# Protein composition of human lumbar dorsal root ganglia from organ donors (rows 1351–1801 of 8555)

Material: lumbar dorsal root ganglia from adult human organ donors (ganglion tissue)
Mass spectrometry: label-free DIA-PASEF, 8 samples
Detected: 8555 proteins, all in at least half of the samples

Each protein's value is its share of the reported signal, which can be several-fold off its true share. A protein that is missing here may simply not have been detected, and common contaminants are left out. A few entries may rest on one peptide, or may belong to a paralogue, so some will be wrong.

PDAP1 [Q13442]  110 ppm
KANK2 [Q63ZY3]  110 ppm
NDUFA9 [Q16795]  110 ppm
COMT [P21964]  110 ppm
SEC61A1 [P61619]  110 ppm
APEH [P13798]  110 ppm
PLPP3 [O14495]  110 ppm
GSS [P48637]  110 ppm
DBI [P07108]  110 ppm
KIF5B [P33176]  110 ppm
TAGLN3 [Q9UI15]  110 ppm
AARS1 [P49588]  110 ppm
GGCT [O75223]  110 ppm
GAS7 [O60861]  110 ppm
RRBP1 [Q9P2E9]  110 ppm
HEBP1 [Q9NRV9]  110 ppm
C7 [P10643]  110 ppm
PPP1CA [P62136]  110 ppm
PITHD1 [Q9GZP4]  110 ppm
LAMA3 [Q16787]  110 ppm
DHX15 [O43143]  110 ppm
EIF3M [Q7L2H7]  110 ppm
CADM1 [Q9BY67]  110 ppm
FN3K [Q9H479]  110 ppm
NAPG [Q99747]  110 ppm
HIBCH [Q6NVY1]  110 ppm
TMSB10 [P63313]  110 ppm
CACYBP [Q9HB71]  110 ppm
HPRT1 [P00492]  110 ppm
GNPDA1 [P46926]  110 ppm
TNPO1 [Q92973]  110 ppm
AK2 [P54819]  110 ppm
ITGA7 [Q13683]  110 ppm
CTTN [Q14247]  110 ppm
DPM1 [O60762]  110 ppm
TAPBP [O15533]  110 ppm
FXR1 [P51114]  110 ppm
IGLV1-47 [P01700]  110 ppm
APOO [Q9BUR5]  110 ppm
NDUFA12 [Q9UI09]  110 ppm
UCHL3 [P15374]  110 ppm
CYC1 [P08574]  110 ppm
SSR3 [Q9UNL2]  110 ppm
ARPC3 [O15145]  110 ppm
ACOT9 [Q9Y305]  110 ppm
EIF3B [P55884]  110 ppm
SLC23A3 [Q6PIS1]  110 ppm
EFHD1 [Q9BUP0]  110 ppm
MTAP [Q13126]  110 ppm
MLIP [Q5VWP3]  110 ppm
ALOX5AP [P20292]  110 ppm
EPB41L1 [Q9H4G0]  110 ppm
DUSP3 [P51452]  110 ppm
PTGR2 [Q8N8N7]  110 ppm
SF3B2 [Q13435]  110 ppm
HLA-DPA1 [P20036]  110 ppm
MTCH1 [Q9NZJ7]  110 ppm
SGCE [O43556]  110 ppm
ADO [Q96SZ5]  110 ppm
PLIN3 [O60664]  110 ppm
HACD3 [Q9P035]  110 ppm
UBE2K [P61086]  110 ppm
SNTA1 [Q13424]  110 ppm
HDLBP [Q00341]  110 ppm
PPOX [P50336]  110 ppm
EEF1E1 [O43324]  110 ppm
SNX6 [Q9UNH7]  110 ppm
BUB3 [O43684]  110 ppm
PSMD12 [O00232]  110 ppm
CZIB [Q9NWV4]  110 ppm
MRPS26 [Q9BYN8]  110 ppm
IGLV4-69 [A0A075B6H9]  110 ppm, detected in 7 of 8
RUVBL1 [Q9Y265]  110 ppm
EIF3J [O75822]  100 ppm
DNAJA2 [O60884]  100 ppm
AP1M1 [Q9BXS5]  100 ppm
IGHV4-28 [A0A0C4DH34]  100 ppm
SARNP [P82979]  100 ppm
NCKAP1 [Q9Y2A7]  100 ppm
IST1 [P53990]  100 ppm
ASS1 [P00966]  100 ppm
ITGA2 [P17301]  100 ppm
USP9X [Q93008]  100 ppm
SPTLC2 [O15270]  100 ppm
PUF60 [Q9UHX1]  100 ppm
RAB1B [Q9H0U4]  100 ppm
TSFM [P43897]  100 ppm
ABHD12 [Q8N2K0]  100 ppm
PEPD [P12955]  100 ppm
PSMD2 [Q13200]  100 ppm
SNX12 [Q9UMY4]  100 ppm
MAOB [P27338]  100 ppm
OPA1 [O60313]  100 ppm
CD34 [P28906]  100 ppm
ALDH3A2 [P51648]  100 ppm
EML2 [O95834]  100 ppm
FUCA1 [P04066]  100 ppm
SYPL1 [Q16563]  100 ppm
LSM2 [Q9Y333]  100 ppm
PHYKPL [Q8IUZ5]  100 ppm
EIF3D [O15371]  100 ppm
P2RY12 [Q9H244]  100 ppm
CPNE1 [Q99829]  100 ppm
NDUFB11 [Q9NX14]  100 ppm
UQCRB [P14927]  100 ppm
SBDS [Q9Y3A5]  100 ppm
PALS2 [Q9NZW5]  100 ppm
TRA2B [P62995]  100 ppm
PGLS [O95336]  100 ppm
EIF4B [P23588]  100 ppm
CMBL [Q96DG6]  100 ppm
PICALM [Q13492]  100 ppm
NIT2 [Q9NQR4]  100 ppm
BANF1 [O75531]  100 ppm
TRIM2 [Q9C040]  100 ppm
ATP6V0D1 [P61421]  100 ppm
CHMP1B [Q7LBR1]  100 ppm
PDLIM5 [Q96HC4]  100 ppm
EIF3I [Q13347]  100 ppm
LEMD2 [Q8NC56]  100 ppm
PCYT2 [Q99447]  100 ppm
ITGAV [P06756]  100 ppm
HSPB6 [O14558]  100 ppm
LIN7A [O14910]  100 ppm
PLSCR4 [Q9NRQ2]  100 ppm
EIF4A3 [P38919]  100 ppm
DHCR7 [Q9UBM7]  100 ppm
TARDBP [Q13148]  100 ppm
BLVRA [P53004]  100 ppm
DDX5 [P17844]  100 ppm
MON1A [Q86VX9]  100 ppm
CRAT [P43155]  100 ppm
ARL6IP1 [Q15041]  100 ppm
EIF1 [P41567]  100 ppm
DPP7 [Q9UHL4]  100 ppm
PMVK [Q15126]  100 ppm
COPS2 [P61201]  100 ppm
AFG3L2 [Q9Y4W6]  99 ppm
G3BP2 [Q9UN86]  99 ppm
VAMP1 [P23763]  99 ppm
IMPDH2 [P12268]  99 ppm
RCC2 [Q9P258]  99 ppm
STUB1 [Q9UNE7]  99 ppm
DNM3 [Q9UQ16]  99 ppm
PC [P11498]  99 ppm
DCTN3 [O75935]  99 ppm
CRYL1 [Q9Y2S2]  99 ppm
CLTB [P09497]  99 ppm
SLC27A4 [Q6P1M0]  99 ppm
AMBP [P02760]  99 ppm
P2RX7 [Q99572]  99 ppm
CDS2 [O95674]  99 ppm
GORASP2 [Q9H8Y8]  99 ppm
WDR17 [Q8IZU2]  99 ppm
DUT [P33316]  98 ppm
PTMA [P06454]  98 ppm
NIBAN1 [Q9BZQ8]  98 ppm
SLC25A6 [P12236]  98 ppm
NRM [Q8IXM6]  98 ppm
NQO2 [P16083]  98 ppm
CD163 [Q86VB7]  98 ppm
NAGA [P17050]  98 ppm
RBM8A [Q9Y5S9]  98 ppm
NDUFAF3 [Q9BU61]  98 ppm
IREB2 [P48200]  98 ppm, detected in 5 of 8
KDSR [Q06136]  98 ppm
ABAT [P80404]  98 ppm
PAICS [P22234]  98 ppm
SH2D3C [Q8N5H7]  98 ppm
NIPSNAP1 [Q9BPW8]  97 ppm
WASF2 [Q9Y6W5]  97 ppm
GAMT [Q14353]  97 ppm
PPP2R2A [P63151]  97 ppm
SH3GL1 [Q99961]  97 ppm
GMPPB [Q9Y5P6]  97 ppm
ABCA6 [Q8N139]  97 ppm
HSDL1 [Q3SXM5]  97 ppm
PPP3CB [P16298]  96 ppm
GOLGA8N [F8WBI6]  96 ppm, detected in 5 of 8
GMPR [P36959]  96 ppm
HDGFL3 [Q9Y3E1]  96 ppm
GPS1 [Q13098]  96 ppm
MYO1B [O43795]  96 ppm
GMPS [P49915]  96 ppm
LSM3 [P62310]  95 ppm
RAB33B [Q9H082]  95 ppm
IGHV3-30 [P01768]  95 ppm
CBLN4 [Q9NTU7]  95 ppm
VPS4A [Q9UN37]  95 ppm
REEP1 [Q9H902]  95 ppm
NAXE [Q8NCW5]  95 ppm
NDUFA4 [O00483]  95 ppm
PACSIN2 [Q9UNF0]  95 ppm
DGKH [Q86XP1]  95 ppm
BAG6 [P46379]  95 ppm
BDH1 [Q02338]  95 ppm
MME [P08473]  95 ppm
PEA15 [Q15121]  95 ppm
ELOB [Q15370]  94 ppm
MFAP5 [Q13361]  94 ppm
NCEH1 [Q6PIU2]  94 ppm
EIF2S3 [P41091]  94 ppm
PLEKHO2 [Q8TD55]  94 ppm
TAP1 [Q03518]  94 ppm
CTBP1 [Q13363]  94 ppm
ERLEC1 [Q96DZ1]  94 ppm
CRK [P46108]  94 ppm
HM13 [Q8TCT9]  94 ppm
COPS3 [Q9UNS2]  94 ppm
NUCB2 [P80303]  94 ppm
KIF1A [Q12756]  94 ppm
HAAO [P46952]  94 ppm
LYPLA1 [O75608]  94 ppm
AOC3 [Q16853]  94 ppm
CPB2 [Q96IY4]  94 ppm
IFIT1 [P09914]  94 ppm
PLBD2 [Q8NHP8]  94 ppm
RAB32 [Q13637]  94 ppm
MPI [P34949]  94 ppm
ATP5ME [P56385]  94 ppm
EML1 [O00423]  94 ppm
NFYC [Q13952]  94 ppm
COPZ1 [P61923]  93 ppm
CTSG [P08311]  93 ppm
GLG1 [Q92896]  93 ppm
CORO1C [Q9ULV4]  93 ppm
SHMT1 [P34896]  93 ppm
SF3A3 [Q12874]  93 ppm
STAT3 [P40763]  93 ppm
CDH19 [Q9H159]  93 ppm
MTPN [P58546]  93 ppm
PABPC4 [Q13310]  93 ppm
EIF2S2 [P20042]  93 ppm
CNTRL [Q7Z7A1]  93 ppm, detected in 6 of 8
UFC1 [Q9Y3C8]  93 ppm
FAH [P16930]  93 ppm
BCL2L13 [Q9BXK5]  93 ppm
FUBP1 [Q96AE4]  93 ppm
TOMM70 [O94826]  93 ppm
PSMD14 [O00487]  93 ppm
METTL7A  93 ppm
SLC44A1 [Q8WWI5]  92 ppm
PAK2 [Q13177]  92 ppm
DEK [P35659]  92 ppm
DNAJC3 [Q13217]  92 ppm
NNT [Q13423]  92 ppm
HGS [O14964]  91 ppm
NUP155 [O75694]  91 ppm
OSBPL8 [Q9BZF1]  91 ppm
SYNJ1 [O43426]  91 ppm
IGLV3-21 [P80748]  91 ppm
MAGT1 [Q9H0U3]  91 ppm
CD74 [P04233]  91 ppm
SPARC [P09486]  91 ppm
FECH [P22830]  90 ppm
SEC11A [P67812]  90 ppm
STRAP [Q9Y3F4]  90 ppm
DRP2 [Q13474]  90 ppm
HLA-C [P10321]  90 ppm
ESYT2 [A0FGR8]  90 ppm
F10 [P00742]  90 ppm
NUMA1 [Q14980]  90 ppm
SCN7A [Q01118]  90 ppm
RANBP1 [P43487]  90 ppm
IGKV1-33 [P01594]  89 ppm
ARHGDIB [P52566]  89 ppm
PIR [O00625]  89 ppm
TICAM2 [Q86XR7]  89 ppm
PTX3 [P26022]  89 ppm
KYAT3 [Q6YP21]  89 ppm
CPQ [Q9Y646]  89 ppm
AASS [Q9UDR5]  88 ppm
YBX1 [P67809]  88 ppm
SSRP1 [Q08945]  88 ppm
KPNA3 [O00505]  88 ppm
PSMB8 [P28062]  88 ppm
BZW1 [Q7L1Q6]  88 ppm
SERPINA2 [P20848]  88 ppm
TCEAL3 [Q969E4]  88 ppm
PADI2 [Q9Y2J8]  88 ppm
NUDT3 [O95989]  88 ppm
CSPG4 [Q6UVK1]  88 ppm
SEC13 [P55735]  88 ppm
BCLAF1 [Q9NYF8]  88 ppm
FMNL2 [Q96PY5]  88 ppm
TPD52 [P55327]  88 ppm
UBE2I [P63279]  88 ppm
LUC7L2 [Q9Y383]  88 ppm
GLIPR2 [Q9H4G4]  88 ppm
LARP1 [Q6PKG0]  88 ppm
OTUB1 [Q96FW1]  88 ppm
UBXN1 [Q04323]  87 ppm
PSMB7 [Q99436]  87 ppm
PCBP4 [P57723]  87 ppm
MGP [P08493]  87 ppm
ISOC1 [Q96CN7]  87 ppm
IVD [P26440]  87 ppm
MAT2B [Q9NZL9]  87 ppm
VAMP2 [P63027]  87 ppm
AFAP1L2 [Q8N4X5]  87 ppm
RAB8B [Q92930]  87 ppm
HDAC1 [Q13547]  87 ppm
CLIC5 [Q9NZA1]  87 ppm
CEND1 [Q8N111]  87 ppm
RECQL [P46063]  87 ppm
SAFB [Q15424]  87 ppm
SMCHD1 [A6NHR9]  87 ppm
ALDH3A1 [P30838]  87 ppm
HSPH1 [Q92598]  86 ppm
PAFAH1B3 [Q15102]  86 ppm
ERAP1 [Q9NZ08]  86 ppm
SLIRP [Q9GZT3]  86 ppm
GALM [Q96C23]  86 ppm
GNB4 [Q9HAV0]  86 ppm
FGF2 [P09038]  86 ppm
LETM1 [O95202]  86 ppm
LSM12 [Q3MHD2]  86 ppm
DNAJA1 [P31689]  86 ppm
IGHV5-51 [A0A0C4DH38]  86 ppm
MFAP4 [P55083]  86 ppm
LPL [P06858]  86 ppm
DERA [Q9Y315]  85 ppm
ARSA [P15289]  85 ppm
MYO18A  85 ppm
ACTR1B [P42025]  85 ppm
CTNNA2 [P26232]  85 ppm
RRAGC [Q9HB90]  85 ppm
LONP1 [P36776]  85 ppm
RBP3 [P10745]  85 ppm, detected in 5 of 8
SYNGR2 [O43760]  84 ppm
PGM2L1 [Q6PCE3]  84 ppm
RBBP9 [O75884]  84 ppm
CNRIP1 [Q96F85]  84 ppm
LSM8 [O95777]  84 ppm
MAGED1 [Q9Y5V3]  84 ppm
MOB4 [Q9Y3A3]  84 ppm
TMEM65 [Q6PI78]  84 ppm
WNT6 [Q9Y6F9]  84 ppm
JAM3 [Q9BX67]  84 ppm
FAM98A [Q8NCA5]  84 ppm
MPDU1 [O75352]  84 ppm
SH3GLB2 [Q9NR46]  84 ppm
ALYREF [Q86V81]  84 ppm
HAPLN1 [P10915]  84 ppm
RPS6KA1 [Q15418]  84 ppm
RPS15 [P62841]  84 ppm
PRPSAP2 [O60256]  84 ppm
NOMO2 [Q5JPE7]  84 ppm
FHL3 [Q13643]  84 ppm
CLDN1 [O95832]  84 ppm
HMGCS1 [Q01581]  83 ppm
SPCS3 [P61009]  83 ppm
RER1 [O15258]  83 ppm
ITGB2 [P05107]  83 ppm
SORBS2 [O94875]  83 ppm
LSS [P48449]  83 ppm
MT-ND4 [P03905]  83 ppm
FAM120A [Q9NZB2]  83 ppm
MXRA7 [P84157]  83 ppm
CMA1 [P23946]  83 ppm
COPS4 [Q9BT78]  82 ppm
LMCD1 [Q9NZU5]  82 ppm
IGLV3-10 [A0A075B6K4]  82 ppm
NUDT5 [Q9UKK9]  82 ppm
DDX19A [Q9NUU7]  82 ppm
NAP1L5 [Q96NT1]  82 ppm
GLTP [Q9NZD2]  82 ppm
TMEM30A [Q9NV96]  82 ppm
GART [P22102]  82 ppm
HNRNPH2 [P55795]  82 ppm
SCAMP1 [O15126]  82 ppm
DBT [P11182]  82 ppm
TPP2 [P29144]  82 ppm
PSMD9 [O00233]  82 ppm
RPL36A [P83881]  82 ppm
COX7B [P24311]  82 ppm
SEC24C [P53992]  82 ppm
AP1G1 [O43747]  82 ppm
ADAR [P55265]  82 ppm
ARHGAP17 [Q68EM7]  82 ppm
RDH11 [Q8TC12]  82 ppm
ABHD10 [Q9NUJ1]  81 ppm
UBE2Z [Q9H832]  81 ppm
RAP2B [P61225]  81 ppm
AIF1 [P55008]  81 ppm
NHLRC2 [Q8NBF2]  81 ppm
C1R [P00736]  81 ppm
CAPN5 [O15484]  81 ppm
PRPF8 [Q6P2Q9]  81 ppm
RPL29 [P47914]  81 ppm
IGHV1-18 [A0A0C4DH31]  81 ppm
FAF2 [Q96CS3]  81 ppm
HPCAL1 [P37235]  81 ppm
PXN [P49023]  81 ppm
IFI16 [Q16666]  81 ppm
ADK [P55263]  81 ppm
L1CAM [P32004]  81 ppm
LPCAT2 [Q7L5N7]  81 ppm
MPRIP [Q6WCQ1]  81 ppm
SCD [O00767]  81 ppm
CARHSP1 [Q9Y2V2]  81 ppm
CEPT1 [Q9Y6K0]  80 ppm
PSMA2 [P25787]  80 ppm
SIRPA [P78324]  80 ppm
DCTN4 [Q9UJW0]  80 ppm
NSDHL [Q15738]  80 ppm
PIN1 [Q13526]  80 ppm
PNPO [Q9NVS9]  80 ppm
YES1 [P07947]  80 ppm
FAHD2A [Q96GK7]  80 ppm
TOMM40 [O96008]  80 ppm
DAZAP1 [Q96EP5]  80 ppm
RBM26 [Q5T8P6]  80 ppm
PRKAG1 [P54619]  80 ppm
PIP4K2B [P78356]  80 ppm
TSPAN15 [O95858]  80 ppm
GNAZ [P19086]  79 ppm
XPNPEP1 [Q9NQW7]  79 ppm
BAX [Q07812]  79 ppm
DNAJB1 [P25685]  79 ppm
LAMTOR1 [Q6IAA8]  79 ppm
CMAS [Q8NFW8]  79 ppm
REXO2 [Q9Y3B8]  79 ppm
LLGL1 [Q15334]  79 ppm
MACROH2A2 [Q9P0M6]  79 ppm
IFIT3 [O14879]  79 ppm
SERPINA4 [P29622]  79 ppm
MVD [P53602]  79 ppm
PSMD5 [Q16401]  79 ppm
UPF1 [Q92900]  79 ppm
TAP2 [Q03519]  79 ppm
SRP9 [P49458]  78 ppm
PPIF [P30405]  78 ppm
DNAJB11 [Q9UBS4]  78 ppm
GBA  78 ppm
CPVL [Q9H3G5]  78 ppm
SNRPB [P14678]  78 ppm
PTPN11 [Q06124]  78 ppm
DIABLO [Q9NR28]  78 ppm
CPN2 [P22792]  78 ppm
TXNDC17 [Q9BRA2]  78 ppm
HNRNPLL [Q8WVV9]  78 ppm
IGLV1-51 [P01701]  78 ppm
CA3 [P07451]  77 ppm
SRSF9 [Q13242]  77 ppm
OSBPL3 [Q9H4L5]  77 ppm
GLB1 [P16278]  77 ppm
L3HYPDH [Q96EM0]  77 ppm
RRAGA [Q7L523]  77 ppm
GSPT1 [P15170]  77 ppm
GNAL [P38405]  77 ppm